DPP6 – A-type potassium channel modulatory protein DPP6, Sus scrofa

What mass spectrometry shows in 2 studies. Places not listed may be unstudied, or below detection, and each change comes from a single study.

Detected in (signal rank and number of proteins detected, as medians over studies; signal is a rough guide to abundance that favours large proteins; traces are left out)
• caudate nucleus [#320 of 5100 (1 study)]
• cerebral cortex [#530 of 4600 (1 study)]
• ileal contents [#180 of 270 (1 study)]